== Probable citrate synthase, mitochondrial (cts-1) in Caenorhabditis elegans ==

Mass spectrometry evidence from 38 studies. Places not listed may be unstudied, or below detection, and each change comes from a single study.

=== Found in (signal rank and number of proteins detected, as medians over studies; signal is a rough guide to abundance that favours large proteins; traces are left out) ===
- dauer larva	#24 of 3100 (1 study)
- larva	#37 of 3300 (1 study)
- L4 larva	#42 of 3800 (2 studies, 41 to 44)
- intestine	#54 of 2100 (1 study)
- whole worm	#52 of 1400 (1 study)
- whole body	#97 of 4700 (11 studies, middle half 56 to 110)
- whole animal	#98 of 4300 (5 studies, 47 to 180)
- whole body (Caenorhabditis elegans with Salmonella enterica)	#29 of 320 (1 study)
- young adult	#90 of 3000 (4 studies, 66 to 180)
- gravid adult	#110 of 3400 (1 study)
- whole organism	#120 of 3800 (7 studies, 73 to 230)
- gonad	#120 of 2500 (1 study)
- adult worm	#120 of 2100 (1 study)
- embryo	#240 of 1900 (1 study)
- germline	#230 of 720 (1 study)

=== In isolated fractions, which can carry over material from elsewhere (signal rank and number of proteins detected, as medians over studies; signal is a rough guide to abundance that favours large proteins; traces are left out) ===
- whole-animal lysate, insoluble fraction	#25 of 2700 (1 study)
- whole-animal lysate, soluble fraction	#32 of 4000 (1 study)
- whole animal, insoluble fraction	#38 of 3900 (1 study)
- larva, soluble fraction	#45 of 790 (1 study)
- L4 larva, mitochondria	#130 of 5900 (1 study)
- whole animal, polysomes	#130 of 2900 (1 study)

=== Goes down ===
- adult day 5 vs adult day 1, in single whole adult Caenorhabditis elegans worms: 1.5x (n=11)
- day 6 vs day 0, wild type, in insoluble protein aggregates from Caenorhabditis elegans: 2.5x (n=3)
- day 15 vs day 1 of adulthood, wild type, in whole adult C. elegans worms: 2.1x (n=4)

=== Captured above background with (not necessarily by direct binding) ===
- TurboID::PRG-1 pull-down vs TurboID::PIE-1 3'UTR control, in TurboID proximity-labelling pull-downs from adult Caenorhabditis elegans: 2.5x (n=3)

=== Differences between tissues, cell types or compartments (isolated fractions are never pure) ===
- gonad vs intestine, single-worm tissue, in Caenorhabditis elegans: 2x lower (n=6)
- gonad vs intestine, tissue pooled from five worms, in Caenorhabditis elegans: 3.5x lower (n=4)
- gonad vs intestine, in Caenorhabditis elegans: 5x lower (n=3)